## Homo sapiens NCOR1 – Nuclear receptor corepressor 1 (entries 1 to 236 of 709)

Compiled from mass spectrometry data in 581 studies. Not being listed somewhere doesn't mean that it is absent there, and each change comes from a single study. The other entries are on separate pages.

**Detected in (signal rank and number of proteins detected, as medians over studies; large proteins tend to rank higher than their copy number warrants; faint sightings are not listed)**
- BT40 cells; no. 280 of 4600 (1 study)
- JJN-3 cells; no. 520 of 8400 (1 study)
- diffuse intrinsic pontine glioma cells; no. 350 of 3300 (1 study)
- OCI-Ly1 cells; no. 600 of 7900 (1 study)
- LM2 cells; no. 660 of 7400 (1 study)
- hematopoietic stem cells; no. 460 of 3500 (1 study)
- head and neck squamous cell carcinoma tumor; no. 760 of 9200 (1 study)
- RC-K8 cells; no. 710 of 7800 (1 study)
- intestine; no. 470 of 2600 (1 study)
- KBM-7 cells; no. 810 of 7500 (1 study)
- brain; no. 670 of 4900 (4 studies, 130 to 1700)
- D283 Med cells; no. 1000 of 9600 (1 study)
- NCI-H929 cells; no. 980 of 8500 (1 study)
- hair shaft; no. 260 of 440 (1 study)
- CD34+ hematopoietic stem/progenitor cells; no. 1100 of 7000 (1 study)
- Mast97 cells; no. 1300 of 8700 (1 study)
- MAST109 cells; no. 1300 of 8700 (1 study)
- KCNR cells; no. 1400 of 8700 (1 study)
- LS180 cells; no. 1600 of 11000 (1 study)
- OVCAR-8 cells; no. 1200 of 6300 (2 studies, 120 to 2400)
- BT-20 cells; no. 1400 of 8100 (1 study)
- iPSC-derived neuronal cells; no. 1400 of 7600 (1 study)
- fibroblasts (Homo sapiens with Murine respirovirus); no. 1400 of 7300 (1 study)
- Hs 578T cells; no. 1200 of 5500 (1 study)
- renal proximal tubular epithelial cells; no. 1400 of 7500 (1 study)
- SK-MEL-239 cells; no. 1200 of 4700 (1 study)
- KYSE-270 cells; no. 1500 of 8300 (1 study)
- tumor; no. 1400 of 6200 (1 study)
- 1321N1 cells; no. 1800 of 11000 (1 study)
- renal proximal tubular epithelial cells (Homo sapiens with BK polyomavirus); no. 1500 of 7500 (1 study)
- Hep3B2.1-7 cells; no. 1400 of 6600 (1 study)
- Huh7 cells (Homo sapiens with MERS coronavirus); no. 1500 of 6900 (1 study)
- OCI-AML2 cells; no. 1400 of 6100 (1 study)
- tonsil; no. 1300 of 5000 (1 study)
- cancer cell lines; no. 1500 of 6900 (2 studies, 1100 to 2000)
- urothelial cells (Homo sapiens with BK polyomavirus); no. 1600 of 7500 (1 study)
- iPSC-derived neural cells; no. 1700 of 8300 (1 study)
- RS4;11 cells; no. 1400 of 5800 (1 study)
- osteosarcoma cells; no. 1600 of 7100 (1 study)
- TT cells; no. 1700 of 8100 (1 study)
- TEX cells; no. 1600 of 6800 (1 study)
- T2 cells; no. 1300 of 4700 (1 study)
- fibroblasts (Homo sapiens with Human betaherpesvirus 5); no. 1600 of 6900 (1 study)
- urothelial cells; no. 1700 of 7500 (1 study)
- OCI-AML5 cells; no. 1500 of 5900 (1 study)
- SNU-423 cells; no. 1600 of 6600 (1 study)
- TIG-3 cells; no. 1600 of 6700 (1 study)
- T-ALL cells; no. 1800 of 7500 (1 study)
- GP2d cells; no. 1600 of 6200 (1 study)
- KM12L4a cells; no. 1500 of 5600 (1 study)
- spleen; no. 1200 of 3200 (1 study)
- PL-21 cells; no. 1600 of 5700 (1 study)
- U1 cells (Homo sapiens with Human immunodeficiency virus 1); no. 1700 of 6400 (1 study)
- MOLM-13 cells; no. 1700 of 5800 (3 studies, 1600 to 4600)
- EOL-1 cells; no. 1700 of 5900 (1 study)
- bone marrow plasma cells; no. 1700 of 5900 (1 study)
- SEM cells; no. 2000 of 8100 (1 study)
- giant cell tumor of bone cells; no. 1800 of 7000 (1 study)
- RCC4 cells; no. 1800 of 6300 (1 study)
- SCC13 cells; no. 1500 of 4400 (1 study)
- alveoli; no. 840 of 1400 (1 study)
- peripheral blood mononuclear cells; no. 1800 of 6100 (4 studies, 1200 to 4600)
- osteoblasts; no. 1900 of 7100 (1 study)
- CD4+CCR6+ T cells; no. 1600 of 5000 (1 study)
- iPSC-derived macrophages; no. 2200 of 9100 (1 study)
- 293T cells; no. 2000 of 7600 (1 study)
- bone marrow mesenchymal stem cells; no. 1900 of 7100 (1 study)
- 293T cells (Homo sapiens with Severe acute respiratory syndrome coronavirus 2); no. 2000 of 7600 (1 study)
- SU.86.86 cells; no. 2100 of 7900 (1 study)
- SKM-1 cells; no. 1900 of 6000 (1 study)
- ARPE-19 cells; no. 2200 of 8300 (1 study)
- HEL92.1.7 cells; no. 1800 of 5800 (1 study)
- Huh7 cells (Homo sapiens with Severe acute respiratory syndrome coronavirus 2); no. 2100 of 7600 (1 study)
- A549 cells (Homo sapiens with Simian adenovirus Y25 with Severe acute respiratory syndrome coronavirus 2); no. 2000 of 6400 (1 study)
- memory T cells; no. 1800 of 5500 (1 study)
- pericytes (Homo sapiens with Severe acute respiratory syndrome coronavirus 2); no. 2000 of 6500 (1 study)
- Mono-Mac-6 cells; no. 1900 of 6000 (1 study)
- naive T cells; no. 1800 of 5400 (1 study)
- brain organoids (Homo sapiens with Oropouche virus); no. 1800 of 5200 (1 study)
- Kasumi-1 cells; no. 1800 of 5000 (2 studies, 1300 to 2200)
- VCaP cells; no. 2000 of 6300 (2 studies, 1600 to 2400)
- NCM460 cells; no. 930 of 1300 (1 study)
- SET-2 cells; no. 2000 of 5900 (1 study)
- medulloblastoma tumor; no. 2400 of 8300 (1 study)
- Huh7 cells (Homo sapiens with SARS coronavirus); no. 2100 of 6500 (1 study)
- pericytes (Homo sapiens with Human immunodeficiency virus 1 with Severe acute respiratory syndrome coronavirus 2); no. 2100 of 6500 (1 study)
- CuFi-5 cells; no. 1600 of 3700 (1 study)
- SIG-M5 cells; no. 2000 of 5800 (1 study)
- blastocyst; no. 2000 of 5800 (1 study)
- DAOY cells; no. 2200 of 7000 (1 study)
- HFF-1 cells (Homo sapiens with Human betaherpesvirus 5); no. 1900 of 5100 (1 study)
- COR-L24 cells; no. 2500 of 8500 (1 study)
- MM6 cells; no. 2100 of 5900 (1 study)
- MelJuSo cells; no. 2200 of 6700 (1 study)
- U937 cells; no. 2100 of 5800 (5 studies, 1300 to 2300)
- MEL202 R625G-DEG cells; no. 2400 of 7900 (1 study)
- ML-2 cells; no. 2100 of 5800 (1 study)
- T24 cells; no. 2100 of 5700 (3 studies, 1600 to 4800)
- NB4 cells; no. 1900 of 4900 (2 studies, 1700 to 2200)
- oral squamous cell carcinoma; no. 1800 of 4600 (1 study)
- HFFF-TERT fibroblasts (Homo sapiens with Human betaherpesvirus 5); no. 2300 of 7000 (2 studies, 1700 to 2900)
- HEK293T cells (Homo sapiens with Severe acute respiratory syndrome coronavirus 2); no. 2000 of 5200 (1 study)
- SW1990 cells; no. 2300 of 7000 (1 study)
- fibroblasts; no. 2400 of 7300 (3 studies, 1400 to 4700)
- choroid plexus organoids; no. 2200 of 6300 (1 study)
- imBMEP-A cells; no. 1700 of 3500 (1 study)
- THP-1 macrophages (Homo sapiens with Vaccinia virus); no. 2400 of 7200 (1 study)
- CD8+ T cells; no. 1400 of 2600 (1 study)
- HMC3 cells; no. 2500 of 8100 (2 studies, 1800 to 3300)
- LS1034 cells; no. 2500 of 7900 (1 study)
- THP-1 cells; no. 2200 of 5900 (13 studies, middle half 1700 to 2600)
- SK-MEL-28 cells; no. 2900 of 11000 (1 study)
- PLB-985 cells; no. 2200 of 5900 (1 study)
- pericytes; no. 2300 of 6500 (1 study)
- KG-1a cells; no. 2200 of 6000 (1 study)
- cultured breast cell line; no. 2400 of 6900 (1 study)
- medulloblastoma; no. 2500 of 7700 (2 studies, 2300 to 2700)
- mesenchymal stem cells; no. 2400 of 7200 (2 studies, 2200 to 2700)
- UT-7 cells; no. 2200 of 5900 (1 study)
- K562 cells; no. 2400 of 7100 (15 studies, middle half 1800 to 3400)
- epithelium overlying fibroblastic foci; no. 1500 of 2500 (1 study)
- luminal progenitor cells; no. 2200 of 5800 (1 study)
- heart left ventricle; no. 1600 of 3100 (3 studies, 920 to 5000)
- Ramos cells; no. 2200 of 5500 (4 studies, 1300 to 3100)
- iPSC-derived retinal pigment epithelium; no. 2500 of 7600 (1 study)
- KM12 cells; no. 2200 of 5500 (2 studies, 1900 to 2400)
- HEK293T cells; no. 2500 of 7000 (22 studies, middle half 2100 to 3600)
- BT-549 cells; no. 2500 of 7000 (3 studies, 1800 to 3200)
- small airway; no. 1500 of 2600 (1 study)
- MOLT-4 cells; no. 2200 of 5600 (2 studies, 1300 to 3200)
- MDA-MB-231 cells; no. 2300 of 6100 (16 studies, middle half 2100 to 3200)
- Huh7 cells; no. 2600 of 7600 (7 studies, 1500 to 4900)
- GSC456 glioblastoma stem cells; no. 2500 of 7000 (1 study)
- ME-1 cells; no. 2300 of 5800 (1 study)
- kidney tubular epithelial cells; no. 2900 of 9200 (1 study)
- HaCaT cells (Homo sapiens with Human alphaherpesvirus 1); no. 2300 of 5800 (1 study)
- induced regulatory T cells; no. 1800 of 3500 (1 study)
- SH-SY5Y cells; no. 2600 of 7500 (11 studies, middle half 2100 to 3600)
- ovarian clear cell carcinoma cells; no. 2300 of 6100 (1 study)
- MIA PaCa-2 cells; no. 2400 of 6100 (7 studies, 2000 to 4100)
- breast tumor; no. 2100 of 4700 (2 studies, 2000 to 2100)
- epidermis; no. 1600 of 2600 (1 study)
- KM12SM cells; no. 2500 of 6700 (1 study)
- ventricular zone; no. 1500 of 2600 (1 study)
- hTERT RPE-1 cells; no. 2700 of 7800 (2 studies, 2500 to 2800)
- activated CD4+ T cells; no. 1800 of 3400 (1 study)
- HaCaT cells; no. 2800 of 8400 (3 studies, 2300 to 5100)
- N/TERT-1 keratinocytes; no. 2500 of 6900 (1 study)
- HFFF-TERT fibroblasts; no. 2500 of 6900 (2 studies, 1600 to 3500)
- lung; no. 3000 of 9800 (2 studies, 2700 to 3400)
- HFFF-TERT fibroblasts (Homo sapiens with Vaccinia virus); no. 2600 of 6900 (2 studies, 1700 to 3500)
- glioblastoma cells; no. 2600 of 7200 (3 studies, 220 to 4200)
- pancreatic cancer cells; no. 2400 of 6300 (3 studies, 1100 to 4400)
- colon organoids; no. 2700 of 7500 (1 study)
- KM12C cells; no. 2600 of 6800 (1 study)
- SW480 cells; no. 2700 of 7400 (6 studies, 2200 to 4400)
- THP-1 macrophages; no. 2300 of 5500 (3 studies, 580 to 3600)
- esophagus; no. 1900 of 3800 (2 studies, 870 to 3000)
- SK-N-BE(2) cells (Homo sapiens with Human alphaherpesvirus 3); no. 2400 of 5600 (1 study)
- monocytes; no. 2000 of 3900 (1 study)
- WaGa cells (Homo sapiens with Merkel cell polyomavirus); no. 2100 of 4200 (1 study)
- NCI-H1568 cells; no. 2700 of 7200 (1 study)
- KG-1 cells; no. 2500 of 6000 (1 study)
- embryonic stem cells; no. 2900 of 8000 (4 studies, 1700 to 3400)
- 451Lu cells; no. 2000 of 4000 (1 study)
- trophectoderm-like cells; no. 3000 of 8600 (1 study)
- epidermis of skin equivalent; no. 2000 of 3700 (1 study)
- SW620 cells; no. 2700 of 6800 (3 studies, 2600 to 3100)
- regulatory T cells; no. 1800 of 3100 (1 study)
- skeletal muscle fibers; no. 1600 of 2400 (1 study)
- NCI-H2030 cells; no. 2400 of 5600 (2 studies, 1100 to 3800)
- OCI-AML3 cells; no. 2300 of 5200 (2 studies, 1800 to 2800)
- AML blasts; no. 2500 of 5800 (2 studies, 2000 to 2900)
- hESC-derived organoids; no. 2800 of 7200 (1 study)
- MDA-MB-468 cells; no. 2700 of 6700 (3 studies, 2300 to 3500)
- 1BR3-hTERT cells; no. 2800 of 7400 (1 study)
- NCI-H1975 cells; no. 2900 of 7900 (1 study)
- LP-1 cells; no. 3000 of 8100 (1 study)
- conventional CD4+ T cells; no. 1800 of 3000 (1 study)
- OPM-2 cells; no. 3000 of 8100 (1 study)
- patient-derived glioblastoma cells; no. 2100 of 4100 (1 study)
- CD3+ T cells; no. 1900 of 3100 (1 study)
- CD4+ T cells; no. 2900 of 7700 (3 studies, 1500 to 3200)
- HMy2.C1R cells; no. 2900 of 7700 (1 study)
- SKOV3-IP1 cells; no. 2700 of 6300 (1 study)
- iPSC-derived cardiomyocytes; no. 3500 of 11000 (1 study)
- SD-1 cells; no. 2600 of 5700 (1 study)
- A549-ACE2 cells (Homo sapiens with Severe acute respiratory syndrome coronavirus 2); no. 2700 of 6300 (1 study)
- HT-1080 cells; no. 3100 of 8200 (1 study)
- A549-ACE2 cells; no. 2700 of 6300 (1 study)
- Caco-2 cells; no. 2800 of 6800 (3 studies, 220 to 3700)
- peripheral blood leukemia cells; no. 2600 of 5600 (3 studies, 1400 to 3600)
- left ventricle; no. 2800 of 6700 (2 studies, 620 to 5000)
- Flp-In T-REx 293 cells; no. 3100 of 8300 (1 study)
- kidney; no. 1800 of 2900 (1 study)
- temporal cortex; no. 2500 of 5300 (1 study)
- induced neurons; no. 3100 of 7800 (2 studies, 2000 to 4100)
- HSC-6 cells; no. 2000 of 3200 (1 study)
- SUM159PT cells; no. 2800 of 6400 (3 studies, 2400 to 3000)
- A549 cells; no. 3000 of 7100 (20 studies, middle half 2300 to 3400)
- peripheral blood AML blasts; no. 2600 of 5500 (1 study)
- SNU-C5 cells (Homo sapiens with Escherichia coli); no. 3400 of 9100 (1 study)
- lentoid bodies; no. 3300 of 8700 (1 study)
- HPAC cells; no. 2800 of 6100 (1 study)
- embryoid bodies; no. 3000 of 7200 (1 study)
- iPSC-derived astrocytes (Homo sapiens with JC polyomavirus); no. 3100 of 7600 (1 study)
- HK-2 cells (Homo sapiens with Severe acute respiratory syndrome coronavirus 2); no. 2300 of 4300 (1 study)
- prostate cancer cells; no. 3500 of 9600 (1 study)
- acute myeloid leukemia cells; no. 2300 of 4300 (1 study)
- Panc 10.05 cells; no. 2600 of 5500 (1 study)
- HEK293 cells; no. 3000 of 7100 (27 studies, middle half 2200 to 4000)
- Ewing sarcoma cells; no. 3100 of 7300 (1 study)
- CD34+ bone marrow cells; no. 2300 of 4100 (1 study)
- HLE-B3 cells; no. 2400 of 4600 (1 study)
- LOUCY cells; no. 2200 of 3600 (1 study)
- chronic lymphocytic leukemia cells; no. 2300 of 4000 (2 studies, 1700 to 2900)
- MD55A3 cells; no. 3200 of 7700 (1 study)
- MCF-7 cells; no. 3000 of 7000 (16 studies, middle half 1900 to 3700)
- BT-474 cells; no. 2800 of 5800 (4 studies, 2500 to 4400)
- SNU-C5 cells; no. 3300 of 8000 (1 study)
- ovarian tumor; no. 3300 of 8100 (2 studies, 2800 to 3900)
- 22Rv1 cells; no. 2800 of 5600 (6 studies, 1800 to 4600)
- U2OS cells; no. 3300 of 8000 (5 studies, 2800 to 6400)
- Jurkat cells; no. 3000 of 6700 (12 studies, middle half 2400 to 3400)
- MKL-1 cells (Homo sapiens with Merkel cell polyomavirus); no. 2300 of 3900 (1 study)
- kidney tubulointerstitium; no. 3100 of 6800 (1 study)
- A549 cells (Homo sapiens with Influenza A virus); no. 3400 of 8600 (3 studies, 1200 to 3500)
- LNCaP AI cells; no. 3100 of 6700 (1 study)
- OECM-1 cells; no. 3100 of 6700 (1 study)
- T-REx-293 cells; no. 3600 of 8900 (1 study)
- MM.1S cells; no. 2900 of 5900 (5 studies, 750 to 3200)
- SK-BR-3 cells; no. 2800 of 5700 (2 studies, 2700 to 3000)
- HAP1 cells; no. 3200 of 7200 (8 studies, middle half 2900 to 3800)
- pluripotent stem cell-derived neurons; no. 2400 of 4100 (1 study)
- Ishikawa cells; no. 2800 of 5400 (2 studies, 2600 to 2900)
- breast; no. 2900 of 5900 (1 study)